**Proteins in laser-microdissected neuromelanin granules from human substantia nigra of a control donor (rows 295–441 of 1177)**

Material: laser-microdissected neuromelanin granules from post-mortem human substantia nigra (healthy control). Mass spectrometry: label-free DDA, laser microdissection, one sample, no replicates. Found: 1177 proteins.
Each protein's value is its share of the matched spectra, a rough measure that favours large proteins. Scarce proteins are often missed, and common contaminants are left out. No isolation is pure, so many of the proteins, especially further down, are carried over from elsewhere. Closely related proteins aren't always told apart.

* FBXO2, F-box only protein 2 [Q9UK22] [830 ppm, annotated in: cytoplasm and microsome membrane]
* DDX1, ATP-dependent RNA helicase DDX1 [Q92499] [830 ppm, annotated in: nucleus and cytoplasm]
* ATP2B2, Plasma membrane calcium-transporting ATPase 2 [Q01814] [830 ppm, annotated in: cell membrane and synapse]
* CYB5R3, NADH-cytochrome b5 reductase 3 [P00387] [830 ppm, annotated in: endoplasmic reticulum and mitochondrion]
* PCYOX1, Prenylcysteine oxidase 1 [Q9UHG3] [830 ppm, annotated in: lysosome]
* KPNB1, Importin subunit beta-1 [Q14974] [830 ppm, annotated in: cytoplasm and nucleus]
* SNAP25, Synaptosomal-associated protein 25 [P60880] [830 ppm, annotated in: cytoplasm and perinuclear region]
* SKP1, S-phase kinase-associated protein 1 [P63208] [830 ppm]
* MSN, Moesin [P26038] [830 ppm, annotated in: cell membrane and cytoplasm]
* AKAP12, A-kinase anchor protein 12 [Q02952] [830 ppm, annotated in: cytoplasm and cell cortex]
* KARS1, Lysine--tRNA ligase [Q15046] [830 ppm, annotated in: cytoplasm and cytosol]
* NDUFS2, NADH dehydrogenase [ubiquinone] iron-sulfur protein 2, mitochondrial [O75306] [830 ppm, annotated in: mitochondrion]
* DPYSL4, Dihydropyrimidinase-related protein 4 [O14531] [830 ppm, annotated in: cytoplasm]
* SAMM50, Sorting and assembly machinery component 50 homolog [Q9Y512] [830 ppm, annotated in: mitochondrion and cytoplasm]
* VIM, Vimentin [P08670] [830 ppm, annotated in: cytoplasm and cytoskeleton]
* C3, Complement C3 [P01024] [830 ppm, annotated in: secreted and cell surface]
* CAMK2A, Calcium/calmodulin-dependent protein kinase type II subunit alpha [Q9UQM7] [830 ppm, annotated in: synapse and postsynaptic density]
* PHGDH, D-3-phosphoglycerate dehydrogenase [O43175] [830 ppm]
* NDUFA9, NADH dehydrogenase [ubiquinone] 1 alpha subcomplex subunit 9, mitochondrial [Q16795] [830 ppm, annotated in: mitochondrion]
* DPP6, A-type potassium channel modulatory protein DPP6 [P42658] [830 ppm, annotated in: cell membrane]
* RPS5, Small ribosomal subunit protein uS7 [P46782] [830 ppm, annotated in: cytoplasm and nucleus]
* PLCB1, 1-phosphatidylinositol 4,5-bisphosphate phosphodiesterase beta-1 [Q9NQ66] [830 ppm, annotated in: nucleus and cytoplasm]
* IGSF8, Immunoglobulin superfamily member 8 [Q969P0] [830 ppm, annotated in: cell membrane]
* P0DOX7, Immunoglobulin kappa light chain [830 ppm, annotated in: secreted and cell membrane]
* NDUFA10, NADH dehydrogenase [ubiquinone] 1 alpha subcomplex subunit 10, mitochondrial [O95299] [750 ppm, annotated in: mitochondrion]
* RPL5, Large ribosomal subunit protein uL18 [P46777] [750 ppm, annotated in: cytoplasm and nucleus]
* MATR3, Matrin-3 [P43243] [750 ppm, annotated in: nucleus]
* SUCLA2, Succinate--CoA ligase [ADP-forming] subunit beta, mitochondrial [Q9P2R7] [750 ppm, annotated in: mitochondrion]
* ATP5PO, ATP synthase peripheral stalk subunit OSCP, mitochondrial [P48047] [750 ppm, annotated in: mitochondrion]
* DPYSL3, Dihydropyrimidinase-related protein 3 [Q14195] [750 ppm, annotated in: cytoplasm and cell projection]
* RPS3A, Small ribosomal subunit protein eS1 [P61247] [750 ppm, annotated in: cytoplasm and nucleus]
* RAB1A, Ras-related protein Rab-1A [P62820] [750 ppm, annotated in: Golgi and endoplasmic reticulum]
* RPS18, Small ribosomal subunit protein uS13 [P62269] [750 ppm, annotated in: cytoplasm]
* RAB2A, Ras-related protein Rab-2A [P61019] [750 ppm, annotated in: endoplasmic reticulum and melanosome]
* ATP5F1C, ATP synthase F(1) complex subunit gamma, mitochondrial [P36542] [750 ppm, annotated in: mitochondrion]
* ATP1A1, Sodium/potassium-transporting ATPase subunit alpha-1 [P05023] [750 ppm, annotated in: cell membrane and basolateral cell membrane]
* STRAP, Serine-threonine kinase receptor-associated protein [Q9Y3F4] [750 ppm, annotated in: cytoplasm and nucleus]
* PDHB, Pyruvate dehydrogenase E1 component subunit beta, mitochondrial [P11177] [750 ppm, annotated in: mitochondrion]
* TUBB, Tubulin beta chain [P07437] [750 ppm, annotated in: cytoplasm and cytoskeleton]
* ACAT1, Acetyl-CoA acetyltransferase, mitochondrial [P24752] [750 ppm, annotated in: mitochondrion]
* PACSIN1, Protein kinase C and casein kinase substrate in neurons protein 1 [Q9BY11] [750 ppm, annotated in: cytoplasm and cell projection]
* GJA1, Gap junction alpha-1 protein [P17302] [750 ppm, annotated in: cell membrane and cell junction]
* VAT1L, Synaptic vesicle membrane protein VAT-1 homolog-like [Q9HCJ6] [750 ppm]
* AARS1, Alanine--tRNA ligase, cytoplasmic [P49588] [750 ppm, annotated in: cytoplasm and nucleus]
* RPS10, Small ribosomal subunit protein eS10 [P46783] [750 ppm, annotated in: cytoplasm and nucleus]
* PRKAR2B, cAMP-dependent protein kinase type II-beta regulatory subunit [P31323] [750 ppm, annotated in: cytoplasm and cell membrane]
* NACAD, NAC-alpha domain-containing protein 1 [O15069] [750 ppm, annotated in: cytoplasm and nucleus]
* HSPH1, Heat shock protein 105 kDa [Q92598] [750 ppm, annotated in: cytoplasm]
* DLST, Dihydrolipoyllysine-residue succinyltransferase component of 2-oxoglutarate dehydrogenase complex, mitochondrial [P36957] [750 ppm, annotated in: mitochondrion and nucleus]
* KIF21A, Kinesin-like protein KIF21A [Q7Z4S6] [750 ppm, annotated in: cytoplasm and cytoskeleton]
* PDE1B, Dual specificity calcium/calmodulin-dependent 3',5'-cyclic nucleotide phosphodiesterase 1B [Q01064] [750 ppm, annotated in: cytoplasm and cytosol]
* OXCT1, Succinyl-CoA:3-ketoacid coenzyme A transferase 1, mitochondrial [P55809] [750 ppm, annotated in: mitochondrion]
* MAP4, Microtubule-associated protein 4 [P27816] [750 ppm, annotated in: cytoplasm and cytoskeleton]
* SNCG, Gamma-synuclein [O76070] [750 ppm, annotated in: cytoplasm and perinuclear region]
* YWHAB, 14-3-3 protein beta/alpha [P31946] [750 ppm, annotated in: cytoplasm and melanosome]
* PPP3CA, Protein phosphatase 3 catalytic subunit alpha [Q08209] [750 ppm, annotated in: cytoplasm and cell membrane]
* COX5B, Cytochrome c oxidase subunit 5B, mitochondrial [P10606] [750 ppm, annotated in: mitochondrion]
* MTCH2, Mitochondrial carrier homolog 2 [Q9Y6C9] [750 ppm, annotated in: mitochondrion]
* EPB41L2, Band 4.1-like protein 2 [O43491] [750 ppm, annotated in: cytoplasm and cytoskeleton]
* ARFGEF3, Brefeldin A-inhibited guanine nucleotide-exchange protein 3 [Q5TH69] [750 ppm, annotated in: cytoplasm and cytoplasmic vesicle]
* SEPTIN5, Septin-5 [Q99719] [750 ppm, annotated in: cytoplasm and cytoskeleton]
* RPS9, Small ribosomal subunit protein uS4 [P46781] [750 ppm, annotated in: cytoplasm and nucleus]
* RPL12, Large ribosomal subunit protein uL11 [P30050] [750 ppm, annotated in: cytoplasm]
* ATP6V1E1, V-type proton ATPase subunit E 1 [P36543] [750 ppm, annotated in: apical cell membrane and cytoplasmic vesicle]
* SLC3A2, Amino acid transporter heavy chain SLC3A2 [P08195] [750 ppm, annotated in: apical cell membrane and cell membrane]
* SH3GL2, Endophilin-A1 [Q99962] [750 ppm, annotated in: cytoplasm and membrane]
* PTBP2, Polypyrimidine tract-binding protein 2 [Q9UKA9] [750 ppm, annotated in: nucleus]
* TOM1L2, TOM1-like protein 2 [Q6ZVM7] [750 ppm]
* ATP6V1H, V-type proton ATPase subunit H [Q9UI12] [750 ppm, annotated in: cytoplasmic vesicle and clathrin-coated vesicle membrane]
* HNRNPC, Heterogeneous nuclear ribonucleoproteins C1/C2 [P07910] [750 ppm, annotated in: nucleus]
* DHX30, ATP-dependent RNA helicase DHX30 [Q7L2E3] [750 ppm, annotated in: cytoplasm and mitochondrion]
* DDX3X, ATP-dependent RNA helicase DDX3X [O00571] [750 ppm, annotated in: cell membrane and nucleus]
* NDRG2, Protein NDRG2 [Q9UN36] [750 ppm, annotated in: cytoplasm and perinuclear region]
* PTPRZ1, Receptor-type tyrosine-protein phosphatase zeta [P23471] [750 ppm, annotated in: cell membrane and secreted]
* S100A1, Protein S100-A1 [P23297] [750 ppm, annotated in: cytoplasm and sarcoplasmic reticulum]
* PSAP, Prosaposin [P07602] [680 ppm, annotated in: lysosome and secreted]
* CRYAB, Alpha-crystallin B chain [P02511] [680 ppm, annotated in: cytoplasm and nucleus]
* HAPLN2, Hyaluronan and proteoglycan link protein 2 [Q9GZV7] [680 ppm, annotated in: secreted and extracellular space]
* CA2, Carbonic anhydrase 2 [P00918] [680 ppm, annotated in: cytoplasm and cell membrane]
* ECHS1, Enoyl-CoA hydratase, mitochondrial [P30084] [680 ppm, annotated in: mitochondrion]
* HSDL2, Hydroxysteroid dehydrogenase-like protein 2 [Q6YN16] [680 ppm, annotated in: peroxisome and mitochondrion]
* ATP6V0D1, V-type proton ATPase subunit d 1 [P61421] [680 ppm, annotated in: membrane and lysosome]
* FXR1, RNA-binding protein FXR1 [P51114] [680 ppm, annotated in: cytoplasm and cytoplasmic ribonucleoprotein granule]
* HNRNPU, Heterogeneous nuclear ribonucleoprotein U [Q00839] [680 ppm, annotated in: nucleus and chromosome]
* RPL23A, Large ribosomal subunit protein uL23 [P62750] [680 ppm, annotated in: cytoplasm and nucleus]
* CORO2A, Coronin-2A [Q92828] [680 ppm]
* SIRPA, Tyrosine-protein phosphatase non-receptor type substrate 1 [P78324] [680 ppm, annotated in: membrane]
* H4C1, Histone H4 [P62805] [680 ppm, annotated in: nucleus and chromosome]
* SYT1, Synaptotagmin-1 [P21579] [680 ppm, annotated in: cytoplasmic vesicle and secretory vesicle membrane]
* ARHGDIA, Rho GDP-dissociation inhibitor 1 [P52565] [680 ppm, annotated in: cytoplasm]
* RPS8, Small ribosomal subunit protein eS8 [P62241] [680 ppm, annotated in: cytoplasm and membrane]
* CRYM, Ketimine reductase mu-crystallin [Q14894] [680 ppm, annotated in: cytoplasm]
* MAOB, Amine oxidase [flavin-containing] B [P27338] [680 ppm, annotated in: mitochondrion]
* H2BC5, Histone H2B type 1-D [P58876] [680 ppm, annotated in: nucleus and chromosome]
* SLC25A13, Electrogenic aspartate/glutamate antiporter SLC25A13, mitochondrial [Q9UJS0] [680 ppm, annotated in: mitochondrion]
* H2AC4, Histone H2A type 1-B/E [P04908] [680 ppm, annotated in: nucleus and chromosome]
* IDH3B, Isocitrate dehydrogenase [NAD] subunit beta, mitochondrial [O43837] [680 ppm, annotated in: mitochondrion]
* PSAT1, Phosphoserine aminotransferase [Q9Y617] [680 ppm]
* AP2M1, AP-2 complex subunit mu [Q96CW1] [680 ppm, annotated in: cell membrane and membrane]
* RPS2, Small ribosomal subunit protein uS5 [P15880] [680 ppm, annotated in: cytoplasm and nucleus]
* PRKCB, Protein kinase C beta type [P05771] [680 ppm, annotated in: cytoplasm and nucleus]
* STXBP5, Syntaxin-binding protein 5 [Q5T5C0] [680 ppm, annotated in: cytoplasm and cell membrane]
* ATP5PF, ATP synthase peripheral stalk subunit F6, mitochondrial [P18859] [680 ppm, annotated in: mitochondrion]
* RAP1GDS1, Rap1 GTPase-GDP dissociation stimulator 1 [P52306] [680 ppm, annotated in: cytoplasm and cytosol]
* LSAMP, Limbic system-associated membrane protein [Q13449] [680 ppm, annotated in: cell membrane]
* ILF3, Interleukin enhancer-binding factor 3 [Q12906] [680 ppm, annotated in: nucleus and nucleolus]
* PGM1, Phosphoglucomutase-1 [P36871] [680 ppm, annotated in: cytoplasm]
* SARS1, Serine--tRNA ligase, cytoplasmic [P49591] [680 ppm, annotated in: cytoplasm and nucleus]
* HNRNPH1, Heterogeneous nuclear ribonucleoprotein H [P31943] [680 ppm, annotated in: nucleus and nucleoplasm]
* EIF3B, Eukaryotic translation initiation factor 3 subunit B [P55884] [680 ppm, annotated in: cytoplasm and stress granule]
* CSRP1, Cysteine and glycine-rich protein 1 [P21291] [680 ppm, annotated in: nucleus]
* HADHB, Trifunctional enzyme subunit beta, mitochondrial [P55084] [680 ppm, annotated in: mitochondrion and endoplasmic reticulum]
* CYFIP2, Cytoplasmic FMR1-interacting protein 2 [Q96F07] [680 ppm, annotated in: cytoplasm and nucleus]
* SERPINA3, Alpha-1-antichymotrypsin [P01011] [680 ppm, annotated in: secreted]
* DCLK1, Serine/threonine-protein kinase DCLK1 [O15075] [680 ppm]
* RPL9, Large ribosomal subunit protein uL6 [P32969] [680 ppm, annotated in: cytoplasm]
* RPL3, Large ribosomal subunit protein uL3 [P39023] [680 ppm, annotated in: nucleus and nucleolus]
* LMNB2, Lamin-B2 [Q03252] [680 ppm, annotated in: nucleus]
* APOA1, Apolipoprotein A-I [P02647] [680 ppm, annotated in: secreted]
* LONP1, Lon protease homolog, mitochondrial [P36776] [680 ppm, annotated in: mitochondrion]
* NARS1, Asparagine--tRNA ligase, cytoplasmic [O43776] [680 ppm, annotated in: cytoplasm]
* RPL18, Large ribosomal subunit protein eL18 [Q07020] [600 ppm, annotated in: cytoplasm and cytosol]
* ATP5MG, ATP synthase F(0) complex subunit g, mitochondrial [O75964] [600 ppm, annotated in: mitochondrion]
* PPIB, Peptidyl-prolyl cis-trans isomerase B [P23284] [600 ppm, annotated in: virion and endoplasmic reticulum]
* TUBA4A, Tubulin alpha-4A chain [P68366] [600 ppm, annotated in: cytoplasm and cytoskeleton]
* ACTR1A, Alpha-centractin [P61163] [600 ppm, annotated in: cytoplasm and cytoskeleton]
* RPS7, Small ribosomal subunit protein eS7 [P62081] [600 ppm, annotated in: cytoplasm and cytoskeleton]
* SLC25A6, ADP/ATP translocase 3 [P12236] [600 ppm, annotated in: mitochondrion and membrane]
* THY1, Thy-1 membrane glycoprotein [P04216] [600 ppm, annotated in: cell membrane]
* COX4I1, Cytochrome c oxidase subunit 4 isoform 1, mitochondrial [P13073] [600 ppm, annotated in: mitochondrion]
* NCEH1, Neutral cholesterol ester hydrolase 1 [Q6PIU2] [600 ppm, annotated in: cell membrane and microsome]
* MARCKS, Myristoylated alanine-rich C-kinase substrate [P29966] [600 ppm, annotated in: cell membrane and cytoplasm]
* DNAJA1, DnaJ homolog subfamily A member 1 [P31689] [600 ppm, annotated in: membrane and cytoplasm]
* NME1, Nucleoside diphosphate kinase A [P15531] [600 ppm, annotated in: cytoplasm and nucleus]
* CMAS, N-acylneuraminate cytidylyltransferase [Q8NFW8] [600 ppm, annotated in: nucleus]
* CHCHD3, MICOS complex subunit MIC19 [Q9NX63] [600 ppm, annotated in: mitochondrion and cytoplasm]
* SLC1A3, Excitatory amino acid transporter 1 [P43003] [600 ppm, annotated in: cell membrane]
* ARL8A, ADP-ribosylation factor-like protein 8A [Q96BM9] [600 ppm, annotated in: late endosome membrane and lysosome]
* ATP6V1D, V-type proton ATPase subunit D [Q9Y5K8] [600 ppm, annotated in: membrane and cytoplasmic vesicle]
* PCBP1, Poly(rC)-binding protein 1 [Q15365] [600 ppm, annotated in: nucleus and cytoplasm]
* NIPSNAP3A, Protein NipSnap homolog 3A [Q9UFN0] [600 ppm, annotated in: cytoplasm and cytosol]
* C1QBP, Complement component 1 Q subcomponent-binding protein, mitochondrial [Q07021] [600 ppm, annotated in: mitochondrion and nucleus]
* OGDHL, 2-oxoglutarate dehydrogenase-like, mitochondrial [Q9ULD0] [600 ppm, annotated in: mitochondrion]
* PCBP2, Poly(rC)-binding protein 2 [Q15366] [600 ppm, annotated in: nucleus and cytoplasm]
* RPL27, Large ribosomal subunit protein eL27 [P61353] [600 ppm, annotated in: cytoplasm and cytosol]
* NDUFB9, NADH dehydrogenase [ubiquinone] 1 beta subcomplex subunit 9 [Q9Y6M9] [600 ppm, annotated in: mitochondrion]
* EIF4G1, Eukaryotic translation initiation factor 4 gamma 1 [Q04637] [600 ppm, annotated in: cytoplasm and nucleus]